# Yersinia pestis Succinate dehydrogenase flavoprotein subunit (sdhA) [A0A380PMK0]

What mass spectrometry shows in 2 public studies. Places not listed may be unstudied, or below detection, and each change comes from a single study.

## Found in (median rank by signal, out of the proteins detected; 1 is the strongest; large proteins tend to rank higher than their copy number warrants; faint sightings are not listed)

• flea proventriculus (Yersinia pestis with Xenopsylla cheopis); rank 73 of 1300 (1 study)
• cultured cells; rank 540 of 1600 (1 study)

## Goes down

• Yersinia pestis KIM10+ grown in LB broth at 21 °C to mid-exponential phase | hdfR deletion vs wild type, grown at 21 °C | 1.7x (n=5)